Plasmodium falciparum U4/U6 snRNA-associated-splicing factor, putative (PF3D7_0920900) [Q8I2U4]

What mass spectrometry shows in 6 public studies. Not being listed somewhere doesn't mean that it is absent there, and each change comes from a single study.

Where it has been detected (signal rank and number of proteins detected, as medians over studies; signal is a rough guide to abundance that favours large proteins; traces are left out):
- asexual blood stage (Plasmodium falciparum with Homo sapiens); #1800 of 5900 (1 study)
- cultured cells; #1600 of 3800 (2 studies)
- stage V gametocytes; #1200 of 2300 (1 study)
- gametocytes; #1700 of 4300 (1 study)
- cultured cells (Plasmodium falciparum with Homo sapiens); #1700 of 2600 (1 study)

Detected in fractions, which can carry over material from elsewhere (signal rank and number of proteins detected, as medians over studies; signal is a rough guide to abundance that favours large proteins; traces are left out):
- gametocytes, 45-60% sucrose fraction; #420 of 1700 (1 study)